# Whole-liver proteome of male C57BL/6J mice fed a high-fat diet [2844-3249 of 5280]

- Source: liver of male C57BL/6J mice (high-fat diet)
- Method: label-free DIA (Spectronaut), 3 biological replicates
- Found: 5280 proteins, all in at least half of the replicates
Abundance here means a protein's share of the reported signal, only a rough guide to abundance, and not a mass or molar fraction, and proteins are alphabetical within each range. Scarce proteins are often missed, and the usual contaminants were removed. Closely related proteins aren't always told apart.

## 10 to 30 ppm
symbol,protein id,protein
0610009B22Rik,Q8R3W2,RIKEN cDNA 0610009B22 gene
Abca8b,Q8K440,ABC-type organic anion transporter ABCA8B
Abcf2,Q99LE6,ATP-binding cassette sub-family F member 2
Abcf3,Q8K268,ATP-binding cassette sub-family F member 3
Accs,A2AIG8,1-aminocyclopropane-1-carboxylate synthase-like protein 1
Agpat5,Q9D1E8,1-acyl-sn-glycerol-3-phosphate acyltransferase epsilon
Ahdc1,Q6PAL7,Transcription factor Gibbin
Akt2,Q60823,RAC-beta serine/threonine-protein kinase
Alg8,Q6P8H8,"Dolichyl pyrophosphate Glc1Man9GlcNAc2 alpha-1,3-glucosyltransferase"
Ampd2,Q9DBT5,AMP deaminase 2
Ank3,G5E8K5,Ankyrin-3
Ap3d1,O54774,AP-3 complex subunit delta-1
Apoc3,P33622,Apolipoprotein C-III
Aqp1,Q02013,Aquaporin-1
Arap3,Q8R5G7,"Arf-GAP with Rho-GAP domain, ANK repeat and PH domain-containing protein 3"
Arfgef1,G3X9K3,Brefeldin A-inhibited guanine nucleotide-exchange protein 1
Arfip1,G5E8V9,Arfaptin-1
Arhgap29,Q8CGF1,Rho GTPase-activating protein 29
Arhgef1,Q61210,Rho guanine nucleotide exchange factor 1
Arhgef12,Q8R4H2,Rho guanine nucleotide exchange factor 12
Arid5b,Q8BM75,AT-rich interactive domain-containing protein 5B
Arsb,P50429,Arylsulfatase B
Art4,Q9CRA0,Ecto-ADP-ribosyltransferase 4
Atg16l1,Q8C0J2,Autophagy-related protein 16-1
Atp2b1,G5E829,Plasma membrane calcium-transporting ATPase 1
Atp7b,Q64446,Copper-transporting ATPase 2
Atrx,Q61687,Transcriptional regulator ATRX
B4galt1,P15535,"Beta-1,4-galactosyltransferase 1"
Babam2,Q8K3W0,BRISC and BRCA1-A complex member 2
Bag3,Q9JLV1,BAG family molecular chaperone regulator 3
Bcas3,Q8CCN5,BCAS3 microtubule associated cell migration factor
Bco2,Q99NF1,"Carotenoid-cleaving dioxygenase, mitochondrial"
Bcs1l,Q9CZP5,Mitochondrial chaperone BCS1
Bdh2,Q8JZV9,Dehydrogenase/reductase SDR family member 6
Bhmt2,Q91WS4,S-methylmethionine--homocysteine S-methyltransferase BHMT2
Bid,P70444,BH3-interacting domain death agonist
C1ra,Q8CG16,Complement C1r-A subcomponent
Cab39,Q06138,Calcium-binding protein 39
Cacybp,Q9CXW3,Calcyclin-binding protein
Capn2,O08529,Calpain-2 catalytic subunit
Capza2,P47754,F-actin-capping protein subunit alpha-2
Cast,P51125,Calpastatin
Cbl,P22682,E3 ubiquitin-protein ligase CBL
Ccdc22,Q9JIG7,Coiled-coil domain-containing protein 22
Ccdc51,Q3URS9,Mitochondrial potassium channel
Cd180,Q62192,CD180 antigen
Cdh2,P15116,Cadherin-2
Cdk14,O35495,Cyclin-dependent kinase 14
Cdk17,Q8K0D0,Cyclin-dependent kinase 17
Cdk5rap3,Q99LM2,CDK5 regulatory subunit-associated protein 3
Cdk6,Q64261,Cyclin-dependent kinase 6
Ces1e,Q64176,Carboxylesterase 1E
Cfi,Q61129,Complement factor I
Cfl2,P45591,Cofilin-2
Chil3,O35744,Chitinase-like protein 3
Chmp4b,Q9D8B3,Charged multivesicular body protein 4b
Chpt1,Q8C025,Cholinephosphotransferase 1
Clec4f,P70194,C-type lectin domain family 4 member F
Clta,B1AWE0,"Isoform of O08585, Clathrin light chain A"
Cnot10,Q8BH15,CCR4-NOT transcription complex subunit 10
Cnpy3,Q9DAU1,Protein canopy homolog 3
Cog6,Q8R3I3,Conserved oligomeric Golgi complex subunit 6
Col6a2,Q02788,Collagen alpha-2(VI) chain
Cope,O89079,Coatomer subunit epsilon
Cops4,O88544,COP9 signalosome complex subunit 4
Cops7a,Q9CZ04,COP9 signalosome complex subunit 7a
Coq10b,Q3THF9,"Coenzyme Q-binding protein COQ10 homolog B, mitochondrial"
Cox15,Q8BJ03,Heme A synthase COX15
Cpn2,Q9DBB9,Carboxypeptidase N subunit 2
Cr1l,Q64735,Complement component receptor 1-like protein
Creb3l3,Q91XE9,Cyclic AMP-responsive element-binding protein 3-like protein 3
Cryzl2,Q3UNZ8,Quinone oxidoreductase-like protein 2
Csnk2a1,Q60737,Casein kinase II subunit alpha
Cul3,Q9JLV5,Cullin-3
Cyhr1,Q9QXA1,Cysteine and histidine-rich protein 1
Cyp2c23,E9Q5K4,Cytochrome P450 2C44
Cyp2c68,K7N6C2,"Cytochrome P450, family 2, subfamily c, polypeptide 68"
Cyp2j6,O54750,Cytochrome P450 2J6
Cyrib,Q921M7,CYFIP-related Rac1 interactor B
Dars2,Q8BIP0,"Aspartate--tRNA ligase, mitochondrial"
Dbnl,Q62418,Drebrin-like protein
Dctn6,Q9WUB4,Dynactin subunit 6
Dcun1d2,Q8BZJ7,DCN1-like protein 2
Ddx10,Q80Y44,Probable ATP-dependent RNA helicase DDX10
Ddx18,Q8K363,ATP-dependent RNA helicase DDX18
Ddx56,Q9D0R4,Probable ATP-dependent RNA helicase DDX56
Dennd6a,Q8BH65,Protein DENND6A
Dhx38,Q80X98,RNA helicase
Dipk2a,Q3USZ8,Divergent protein kinase domain 2A
Dmxl1,Q6PNC0,DmX-like protein 1
Dnaja3,Q99M87,"DnaJ homolog subfamily A member 3, mitochondrial"
Dnajb12,Q9QYI4,DnaJ homolog subfamily B member 12
Dnajc1,Q61712,DnaJ homolog subfamily C member 1
Dnajc19,Q9CQV7,Mitochondrial import inner membrane translocase subunit TIM14
Dnajc2,P54103,DnaJ homolog subfamily C member 2
Dnmt1,P13864,DNA (cytosine-5)-methyltransferase 1
Dop1b,Q3UHQ6,Protein DOP1B
Dtd2,Q8BHA3,D-aminoacyl-tRNA deacylase 2
Dync1i2,O88487,Cytoplasmic dynein 1 intermediate chain 2
Dynlt3,P56387,Dynein light chain Tctex-type 3
Ears2,Q9CXJ1,"Nondiscriminating glutamyl-tRNA synthetase EARS2, mitochondrial"
Edf1,Q9JMG1,Endothelial differentiation-related factor 1
Efl1,Q8C0D5,Elongation factor-like GTPase 1
Ehd1,Q9WVK4,EH domain-containing protein 1
Eif2ak3,Q9Z2B5,Eukaryotic translation initiation factor 2-alpha kinase 3
Eif5,P59325,Eukaryotic translation initiation factor 5
Eipr1,Q8K0G5,EARP and GARP complex-interacting protein 1
Ell,O08856,RNA polymerase II elongation factor ELL
Elmod2,Q8BGF6,ELMO domain-containing protein 2
Elp6,Q8BK75,Elongator complex protein 6
Emc8,O70378,ER membrane protein complex subunit 8
Erbb3,Q61526,Receptor tyrosine-protein kinase erbB-3
Esyt2,Q3TZZ7,Extended synaptotagmin-2
Exosc3,Q7TQK4,Exosome complex component RRP40
F11r,O88792,Junctional adhesion molecule A
Fam50a,Q9WV03,Protein FAM50A
Farp2,Q91VS8,"FERM, ARHGEF and pleckstrin domain-containing protein 2"
Fbxo7,Q3U7U3,F-box only protein 7
Fdft1,P53798,Squalene synthase
Fez2,Q6TYB5,Fasciculation and elongation protein zeta-2
Fhip2a,Q8CDM8,FHF complex subunit HOOK interacting protein 2A
Fmr1,P35922,Fragile X messenger ribonucleoprotein 1
Foxred1,Q3TQB2,FAD-dependent oxidoreductase domain-containing protein 1
Frg1,P97376,Protein FRG1
Fuom,Q8R2K1,Fucose mutarotase
Furin,P23188,Furin
Gapvd1,Q6PAR5,GTPase-activating protein and VPS9 domain-containing protein 1
Gatd1,Q8BFQ8,Glutamine amidotransferase-like class 1 domain-containing protein 1
Gbas,Q7TMG8,"Isoform of O55126, Glioblastoma amplified sequence"
Gcc2,Q8CHG3,GRIP and coiled-coil domain-containing protein 2
Gemin5,Q8BX17,Gem-associated protein 5
Ggct,Q9D7X8,Gamma-glutamylcyclotransferase
Gimap8,Q75N62,GTPase IMAP family member 8
Gle1,Q8R322,mRNA export factor GLE1
Gmfb,Q9CQI3,Glia maturation factor beta
Gna13,P27601,Guanine nucleotide-binding protein subunit alpha-13
Gns,Q8BFR4,N-acetylglucosamine-6-sulfatase
Gprin3,Q8BWS5,G protein-regulated inducer of neurite outgrowth 3
Grsf1,Q8C5Q4,G-rich sequence factor 1
Gstp3,F6RWR5,GST class-pi
Gtf2i,Q3UHU8,"Isoform of Q9ESZ8, General transcription factor II-I"
Gtf3c1,Q8K284,General transcription factor 3C polypeptide 1
H2-D1,P01899,"H-2 class I histocompatibility antigen, D-B alpha chain"
H2ac20/Hist2h2aa1,Q64523,Histone H2A type 2-C
Hars2,Q99KK9,"Histidine--tRNA ligase, mitochondrial"
Hdac2,P70288,Histone deacetylase 2
Hemk2,Q6SKR2,Methyltransferase HEMK2
Hk3,Q3TRM8,Hexokinase-3
Hlcs,Q920N2,Biotin--protein ligase
Hnf1b,P27889,Hepatocyte nuclear factor 1-beta
Hsdl1,Q8BTX9,Inactive hydroxysteroid dehydrogenase-like protein 1
Ier3ip1,Q9CR20,Immediate early response 3-interacting protein 1
Ifi44,Q8BV66,Interferon-induced protein 44
Ifitm3,Q9CQW9,Interferon-induced transmembrane protein 3
Igha,A0A075B6A3,"Isoform of A0A0A6YXW6, Protein Igha"
Ighg2b,A0A075B5P3,"Isoform of P01867, Protein Ighg2b"
Inpp1,P49442,Inositol polyphosphate 1-phosphatase
Inpp5k,Q8C5L6,Inositol polyphosphate 5-phosphatase K
Ints9,Q8K114,Integrator complex subunit 9
Iqsec2,Q5DU25,IQ motif and SEC7 domain-containing protein 2
Irf9,Q61179,Interferon regulatory factor 9
Itfg1,Q99KW9,T-cell immunomodulatory protein
Itga5,P11688,Integrin alpha-5
Kank2,Q8BX02,KN motif and ankyrin repeat domain-containing protein 2
Kif1c,O35071,Kinesin-like protein KIF1C
Kif3a,P28741,Kinesin-like protein KIF3A
Kng1,O08677,Kininogen-1
Lancl1,O89112,Glutathione S-transferase LANCL1
Lclat1,Q3UN02,Lysocardiolipin acyltransferase 1
Lemd2,Q6DVA0,LEM domain-containing protein 2
Lin7c,O88952,Protein lin-7 homolog C
Loh12cr1,E9Q2W8,"Isoform of Q9D920, Loss of heterozygosity 12 chromosomal region 1 protein homolog"
Lpgat1,E9QL80,"Isoform of Q91YX5, Acyl-CoA:lysophosphatidylglycerol acyltransferase 1"
Lrch4,Q921G6,Leucine-rich repeat and calponin homology domain-containing protein 4
Lrrc8a,Q80WG5,Volume-regulated anion channel subunit LRRC8A
Lrrfip1,Q3UZ39,Leucine-rich repeat flightless-interacting protein 1
Lsg1,Q3UM18,Large subunit GTPase 1 homolog
Lsm3,P62311,U6 snRNA-associated Sm-like protein LSm3
Mad1l1,Q9WTX8,Mitotic spindle assembly checkpoint protein MAD1
Mad2l1,Q9Z1B5,Mitotic spindle assembly checkpoint protein MAD2A
Man1b1,A2AJ15,"Endoplasmic reticulum mannosyl-oligosaccharide 1,2-alpha-mannosidase"
Maoa,Q64133,Amine oxidase [flavin-containing] A
Map2k3,O09110,Dual specificity mitogen-activated protein kinase kinase 3
Map2k4,P47809,Dual specificity mitogen-activated protein kinase kinase 4
Map3k5,O35099,Mitogen-activated protein kinase kinase kinase 5
Map4,P27546,Microtubule-associated protein 4
Map7,O88735,Ensconsin
Marchf5,Q3KNM2,E3 ubiquitin-protein ligase MARCHF5
Matr3,Q8K310,Matrin-3
Mbd3,Q9Z2D8,Methyl-CpG-binding domain protein 3
Mblac2,Q8BL86,Acyl-coenzyme A thioesterase MBLAC2
Mcm2,P97310,DNA replication licensing factor MCM2
Mecp2,Q9Z2D6,Methyl-CpG-binding protein 2
Mepce,Q8K3A9,7SK snRNA methylphosphate capping enzyme
Metap1,Q8BP48,Methionine aminopeptidase 1
Mff,Q6PCP5,Mitochondrial fission factor
Mfsd8,Q8BH31,Major facilitator superfamily domain-containing protein 8
Mgat2,Q921V5,"Alpha-1,6-mannosyl-glycoprotein 2-beta-N-acetylglucosaminyltransferase"
Micos13,Q8R404,MICOS complex subunit MIC13
Miga2,Q8BK03,Mitoguardin 2
Mios,Q8VE19,GATOR2 complex protein MIOS
Mocs2,Q9Z223,Molybdopterin synthase catalytic subunit
Mpi,Q924M7,Mannose-6-phosphate isomerase
Mpv17,P19258,Mitochondrial inner membrane protein Mpv17
Mroh1,E0CZ22,Maestro heat-like repeat-containing protein family member 1
Mrpl23,O35972,Large ribosomal subunit protein uL23m
Mrpl41,Q9CQN7,Large ribosomal subunit protein mL41
Mrpl47,Q8K2Y7,Large ribosomal subunit protein uL29m
Msi2,B1AT10,"Isoform of Q920Q6, RNA-binding protein Musashi homolog 2"
mt-Co3,P00416,Cytochrome c oxidase subunit 3
Mtmr10,Q7TPM9,Myotubularin-related protein 10
Mtrex,Q9CZU3,Exosome RNA helicase MTR4
Nap1l1,P28656,Nucleosome assembly protein 1-like 1
Nap1l4,Q78ZA7,Nucleosome assembly protein 1-like 4
Nat10,Q8K224,RNA cytidine acetyltransferase
Nbeal2,Q6ZQA0,Neurobeachin-like protein 2
Ncoa5,Q91W39,Nuclear receptor coactivator 5
Ndufaf1,Q9CWX2,"Complex I intermediate-associated protein 30, mitochondrial"
Necap2,Q9D1J1,Adaptin ear-binding coat-associated protein 2
Nme3,Q9WV85,Nucleoside diphosphate kinase 3
Nmi,O35309,N-myc-interactor
Nmnat3,Q99JR6,Nicotinamide/nicotinic acid mononucleotide adenylyltransferase 3
Nmral1,Q8K2T1,NmrA-like family domain-containing protein 1
Nop10,Q9CQS2,H/ACA ribonucleoprotein complex subunit 3
Nostrin,Q6WKZ7,Nostrin
Npc2,Q9Z0J0,NPC intracellular cholesterol transporter 2
Nptn,P97300,Neuroplastin
Nt5c3a,Q9D020,Cytosolic 5'-nucleotidase 3A
Nudt6,Q8CH40,Nucleoside diphosphate-linked moiety X motif 6
Nudt9,Q8BVU5,"ADP-ribose pyrophosphatase, mitochondrial"
Numb,Q9QZS3,Protein numb homolog
Nup133,Q8R0G9,Nuclear pore complex protein Nup133
Nup188,Q6ZQH8,Nucleoporin NUP188
Nup43,P59235,Nucleoporin Nup43
Nup54,Q8BTS4,Nuclear pore complex protein Nup54
Nup58,Q8R332,Nucleoporin p58/p45
Nxf1,Q99JX7,Nuclear RNA export factor 1
Papss1,Q60967,Bifunctional 3'-phosphoadenosine 5'-phosphosulfate synthase 1
Parp10,Q8CIE4,Protein mono-ADP-ribosyltransferase PARP10
Pcdh1,Q8CFX3,Protocadherin 1
Pck2,Q8BH04,"Phosphoenolpyruvate carboxykinase [GTP], mitochondrial"
Pcyt1a,P49586,Choline-phosphate cytidylyltransferase A
Pdcd10,Q8VE70,Programmed cell death protein 10
Pdcd11,Q6NS46,Protein RRP5 homolog
Pdcl3,Q8BVF2,Phosducin-like protein 3
Pde2a,Q922S4,"cGMP-dependent 3',5'-cyclic phosphodiesterase"
Pef1,Q8BFY6,Peflin
Pex1,Q5BL07,Peroxisomal ATPase PEX1
Pgghg,Q8BP56,Protein-glucosylgalactosylhydroxylysine glucosidase
Phkb,Q7TSH2,Phosphorylase b kinase regulatory subunit beta
Pi4k2b,Q8CBQ5,Phosphatidylinositol 4-kinase type 2-beta
Pi4kb,Q8BKC8,Phosphatidylinositol 4-kinase beta
Pik3ap1,Q9EQ32,Phosphoinositide 3-kinase adapter protein 1
Pik3c3,Q6PF93,Phosphatidylinositol 3-kinase catalytic subunit type 3
Pik3cb,Q8BTI9,"Phosphatidylinositol 4,5-bisphosphate 3-kinase catalytic subunit beta isoform"
Pik3r4,Q8VD65,Phosphoinositide 3-kinase regulatory subunit 4
Pip5k1c,O70161,Phosphatidylinositol 4-phosphate 5-kinase type-1 gamma
Pithd1,Q8BWR2,PITH domain-containing protein 1
Plaa,P27612,Phospholipase A-2-activating protein
Plekhf1,Q3TB82,Pleckstrin homology domain-containing family F member 1
Plekho2,Q8K124,Pleckstrin homology domain-containing family O member 2
Plxna2,P70207,Plexin-A2
Pnpla6,Q3TRM4,Patatin-like phospholipase domain-containing protein 6
Pomk,Q3TUA9,Protein O-mannose kinase
Ppcs,Q8VDG5,Phosphopantothenate--cysteine ligase
Ppif,Q99KR7,"Peptidyl-prolyl cis-trans isomerase F, mitochondrial"
Ppp2r2a,Q6P1F6,Serine/threonine-protein phosphatase 2A 55 kDa regulatory subunit B alpha isoform
Prelp,Q9JK53,Prolargin
Prkab1,Q9R078,5'-AMP-activated protein kinase subunit beta-1
Prkacb,P68181,cAMP-dependent protein kinase catalytic subunit beta
Prkag2,Q91WG5,5'-AMP-activated protein kinase subunit gamma-2
Prkar1a,Q9DBC7,cAMP-dependent protein kinase type I-alpha regulatory subunit
Prpf6,Q91YR7,Pre-mRNA-processing factor 6
Prxl2b,Q9DB60,Prostamide/prostaglandin F synthase
Psmb8,P28063,Proteasome subunit beta type-8
Ptgr2,Q8VDQ1,Prostaglandin reductase 2
Ptgs1,P22437,Prostaglandin G/H synthase 1
Ptpn1,P35821,Tyrosine-protein phosphatase non-receptor type 1
Ptpn9,O35239,Tyrosine-protein phosphatase non-receptor type 9
Ptprc,P06800,Receptor-type tyrosine-protein phosphatase C
Ptprd,Q64487,Receptor-type tyrosine-protein phosphatase delta
Ptrh2,Q8R2Y8,"Peptidyl-tRNA hydrolase 2, mitochondrial"
Pwp2,Q8BU03,Periodic tryptophan protein 2 homolog
Pycr2,Q922Q4,Pyrroline-5-carboxylate reductase 2
Qpctl,Q8BH73,Glutaminyl-peptide cyclotransferase-like protein
Qrsl1,Q9CZN8,"Glutamyl-tRNA(Gln) amidotransferase subunit A, mitochondrial"
Rab4a,P56371,Ras-related protein Rab-4A
Rab4b,Q91ZR1,Ras-related protein Rab-4B
Rab5b,P61021,Ras-related protein Rab-5B
Rabgap1l,A6H6A9,Rab GTPase-activating protein 1-like
Rap2b/Rap2a/Rap2c,P61226,Ras-related protein Rap-2b
Rbm12b2,Q66JV4,RNA-binding protein 12B-B
Rbm17,Q8JZX4,Splicing factor 45
Rbm26,Q6NZN0,RNA-binding protein 26
Rcn3,Q8BH97,Reticulocalbin-3
Rex1bd,Q9CYZ6,Required for excision 1-B domain-containing protein
Rfc2,Q9WUK4,Replication factor C subunit 2
Rhot2,Q8JZN7,Mitochondrial Rho GTPase 2
Rin3,P59729,Ras and Rab interactor 3
Rpl32-ps,P17932,Putative large ribosomal subunit protein eL32'
Rreb1,Q3UH06,Ras-responsive element-binding protein 1
Rrp1,P56183,Ribosomal RNA processing protein 1 homolog A
Rrp15,Q9CYX7,RRP15-like protein
S100a1,Q91V77,"Isoform of P56565, Protein S100"
Sae1,Q9R1T2,SUMO-activating enzyme subunit 1
Sbds,P70122,Ribosome maturation protein SBDS
Scrn2,Q8VCA8,Secernin-2
Scyl1,Q9EQC5,N-terminal kinase-like protein
Scyl2,Q8CFE4,SCY1-like protein 2
Senp6,Q6P7W0,Sentrin-specific protease 6
Setd3,Q91WC0,Actin-histidine N-methyltransferase
Sf3a2,G3UVU2,"Isoform of Q62203, Splicing factor 3A subunit 2"
Skic2,Q6NZR5,Superkiller complex protein 2
Slc25a33,Q3TZX3,Solute carrier family 25 member 33
Slc25a34,A2ADF7,Solute carrier family 25 member 34
Slc25a4,P48962,ADP/ATP translocase 1
Slc2a9,Q3T9X0,"Solute carrier family 2, facilitated glucose transporter member 9"
Slc35b2,Q91ZN5,Adenosine 3'-phospho 5'-phosphosulfate transporter 1
Slc35e1,Q8CD26,Solute carrier family 35 member E1
Slco1a4,Q9EP96,Solute carrier organic anion transporter family member 1A4
Slk,O54988,STE20-like serine/threonine-protein kinase
Smarca5,Q91ZW3,SWI/SNF-related matrix-associated actin-dependent regulator of chromatin subfamily A member 5
Smg1,Q8BKX6,Serine/threonine-protein kinase SMG1
Smg6,P61406,Telomerase-binding protein EST1A
Smg8,Q8VE18,Nonsense-mediated mRNA decay factor SMG8
Smpd1,Q04519,Sphingomyelin phosphodiesterase
Smpdl3a,P70158,Cyclic GMP-AMP phosphodiesterase SMPDL3A
Snap47,Q8R570,Synaptosomal-associated protein 47
Snta1,A2AKD7,"Isoform of Q61234, Alpha-1-syntrophin"
Snw1,Q9CSN1,SNW domain-containing protein 1
Sorbs2,Q3UTJ2,Sorbin and SH3 domain-containing protein 2
Spcs3,Q6ZWQ7,Signal peptidase complex subunit 3
Spryd7,Q3TFQ1,SPRY domain-containing protein 7
Srbd1,Q497V5,S1 RNA-binding domain-containing protein 1
Ssh3,Q8K330,Protein phosphatase Slingshot homolog 3
St3gal1,P54751,"CMP-N-acetylneuraminate-beta-galactosamide-alpha-2,3-sialyltransferase 1"
St7,Q99M96,Suppressor of tumorigenicity 7 protein
Stag2,O35638,Cohesin subunit SA-2
Stat5a,P42230,Signal transducer and activator of transcription 5A
Strip1,Q8C079,Striatin-interacting protein 1
Stx5,Q8K1E0,Syntaxin-5
Sub1,P11031,Activated RNA polymerase II transcriptional coactivator p15
Sult5a1,Q91X36,Sulfotransferase
Supt5h,O55201,Transcription elongation factor SPT5
Suz12,Q80U70,Polycomb protein Suz12
Svs2,Q8BS30,Seminal vesicle secretory protein 2
Swap70,Q6A028,Switch-associated protein 70
Taf15,Q8BQ46,"Isoform of Q8BQ46, Protein Taf15"
Tagln2,Q9WVA4,Transgelin-2
Tamm41,Q3TUH1,"Phosphatidate cytidylyltransferase, mitochondrial"
Tapbpl,Q8VD31,Tapasin-related protein
Tbc1d15,Q9CXF4,TBC1 domain family member 15
Tbc1d17,Q8BYH7,TBC1 domain family member 17
Tbc1d9b,Q5SVR0,TBC1 domain family member 9B
Tcp11l2,Q8K1H7,T-complex protein 11-like protein 2
Tex264,E9Q137,Testis-expressed protein 264 homolog
Thtpa,Q8JZL3,Thiamine-triphosphatase
Timm8a1,Q9WVA2,Mitochondrial import inner membrane translocase subunit Tim8 A
Tle5,P63002,TLE family member 5
Tmem115,Q9WUH1,Transmembrane protein 115
Tmem134,Q8R0J4,Transmembrane protein 134
Tmem177,Q8BPE4,Transmembrane protein 177
Tmem230,Q8CIB6,Transmembrane protein 230
Tmem41b,Q8K1A5,Transmembrane protein 41B
Tmx3,Q8BXZ1,Protein disulfide-isomerase TMX3
Toe1,Q9D2E2,Target of EGR1 protein 1
Tollip,Q9QZ06,Toll-interacting protein
Tomm22,Q9CPQ3,Mitochondrial import receptor subunit TOM22 homolog
Tomm5,B1AXP6,Mitochondrial import receptor subunit TOM5 homolog
Tor1aip1,Q921T2,Torsin-1A-interacting protein 1
Tpm2,P58774,Tropomyosin beta chain
Tprn,A2AI08,Taperin
Traf6,P70196,TNF receptor-associated factor 6
Trappc3,O55013,Trafficking protein particle complex subunit 3
Trappc6b,Q9D289,Trafficking protein particle complex subunit 6B
Trim5,D3Z3L3,"Isoform of E9PV98, Protein Trim5"
Trip4,Q9QXN3,Activating signal cointegrator 1
Trmt2a,Q8BNV1,tRNA (uracil-5-)-methyltransferase homolog A
Trmu,Q9DAT5,Mitochondrial tRNA-specific 2-thiouridylase 1
Ttn,A2ASS6,Titin
Tubgcp2,Q921G8,Gamma-tubulin complex component 2
Txn2,P97493,"Thioredoxin, mitochondrial"
Tyk2,Q9R117,Non-receptor tyrosine-protein kinase TYK2
U2surp,Q6NV83,U2 snRNP-associated SURP motif-containing protein
Ube2g2,P60605,Ubiquitin-conjugating enzyme E2 G2
Ube2k,P61087,Ubiquitin-conjugating enzyme E2 K
Ube2l6,Q9QZU9,Ubiquitin/ISG15-conjugating enzyme E2 L6
Ube2m,P61082,NEDD8-conjugating enzyme Ubc12
Ube3c,Q80U95,Ubiquitin-protein ligase E3C
Ubxn4,Q8VCH8,UBX domain-containing protein 4
Uchl3,Q9JKB1,Ubiquitin carboxyl-terminal hydrolase isozyme L3
Usp12,Q9D9M2,Ubiquitin carboxyl-terminal hydrolase 12
Utp15,Q8C7V3,U3 small nucleolar RNA-associated protein 15 homolog
Virma,A2AIV2,Protein virilizer homolog
Vma22,Q8VE99,Vacuolar ATPase assembly protein VMA22
Vmp1,Q99KU0,Vacuole membrane protein 1
Vps13c,Q8BX70,Intermembrane lipid transfer protein VPS13C
Vps45,P97390,Vacuolar protein sorting-associated protein 45
Vtn,P29788,Vitronectin
Xpc,P51612,DNA repair protein complementing XP-C cells homolog
Yap1,P46938,Transcriptional coactivator YAP1
Yod1,Q8CB27,Ubiquitin thioesterase OTU1
Zbp1,Q9QY24,Z-DNA-binding protein 1
Zfpl1,Q9DB43,Zinc finger protein-like 1
Znf207,Q9JMD0,BUB3-interacting and GLEBS motif-containing protein ZNF207
Zpr1,Q62384,Zinc finger protein ZPR1